**Dlc90F Dynein light chain Tctex-type in Drosophila melanogaster**

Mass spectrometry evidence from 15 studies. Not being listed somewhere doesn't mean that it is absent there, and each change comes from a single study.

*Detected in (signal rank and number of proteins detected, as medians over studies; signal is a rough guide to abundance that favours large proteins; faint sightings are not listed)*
  S2 cells (Drosophila melanogaster with Cricket paralysis virus) — #680 of 1400 (1 study)
  S2 cells — #690 of 1400 (1 study)
  embryo — #760 of 1600 (1 study)
  testis — #1900 of 5700 (1 study)
  midgut — #1300 of 2400 (1 study)
  whole body — #1900 of 4900 (2 studies, 1700 to 2200)
  preblastoderm embryo extract — #1400 of 2500 (1 study)
  S2R+ cells — #2000 of 4200 (1 study)
  prepupa — #2800 of 6900 (1 study)
  head — #2900 of 5800 (2 studies, 2200 to 3600)
  larva — #3000 of 5100 (2 studies, 2400 to 3500)

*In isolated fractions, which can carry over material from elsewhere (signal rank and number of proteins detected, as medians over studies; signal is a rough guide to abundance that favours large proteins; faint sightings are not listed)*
  L2-4 cells, chromatin — #320 of 3400 (1 study)
  embryo, nucleus — #360 of 3600 (1 study)
  L2-4 cells, soluble nuclear extract — #510 of 3800 (1 study)
  L2-4 cells, final pellet — #490 of 3300 (1 study)
  L2-4 cells, cytoplasm — #600 of 3300 (1 study)
  L2-4 cells, membranes — #720 of 3900 (1 study)
  Kc167 cells, nucleus — #1000 of 3600 (1 study)

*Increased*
  dissected guts of adult female Drosophila melanogaster | P. entomophila infection (16 h) vs uninfected | 1.9-fold (n=5)